putP – Sodium/proline symporter, Pseudomonas aeruginosa

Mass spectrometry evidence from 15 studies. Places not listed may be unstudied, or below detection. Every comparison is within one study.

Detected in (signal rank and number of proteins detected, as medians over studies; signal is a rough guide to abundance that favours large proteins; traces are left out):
• cultured cells (Pseudomonas aeruginosa with Pseudomonas phage WCHPA-P1)  #550 of 3400 (1 study)
• cultured cells (Pseudomonas aeruginosa with Pseudomonas phage phiKZ)  #940 of 3000 (2 studies, 930 to 960)
• cultured cells  #960 of 3000 (11 studies, middle half 720 to 1400)
• intracellular in epithelial cells (Pseudomonas aeruginosa with Homo sapiens)  #1300 of 4200 (1 study)

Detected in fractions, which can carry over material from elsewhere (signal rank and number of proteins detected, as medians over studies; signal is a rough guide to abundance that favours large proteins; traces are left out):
• cultured cells, membranes  #100 of 430 (1 study)

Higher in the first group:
• carbenicillin (4 h) vs untreated 4 h control, in Pseudomonas aeruginosa clinical isolate LESB58 grown in cation-adjusted Mueller-Hinton broth: 1.5× (n=4)
• oxaborole-resistant mutant 5 vs wild type, in Pseudomonas aeruginosa cultured in LB medium to early stationary phase: 3.7× (n=4)
• oxaborole-resistant mutant 7 vs wild type, in Pseudomonas aeruginosa cultured in LB medium to early stationary phase: 3.3× (n=4)
• oxaborole-resistant mutant 10 vs wild type, in Pseudomonas aeruginosa cultured in LB medium to early stationary phase: 4.2× (n=4)
• oxaborole-resistant mutant 11 vs wild type, in Pseudomonas aeruginosa cultured in LB medium to early stationary phase: 4.4× (n=4)
• nutrient-replete growth vs 48 h nitrogen starvation, in Pseudomonas aeruginosa UCBPP-PA14 cells in MOPS minimal medium: 1.9× (n=4)

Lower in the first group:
• hydrogen peroxide (2 h) vs untreated 2 h control, in Pseudomonas aeruginosa clinical isolate LESB58 grown in cation-adjusted Mueller-Hinton broth: 1.6× (n=4)
• 10 µM D3 vs DMSO, in Pseudomonas aeruginosa PAO1 cells: 1.6× (n=4)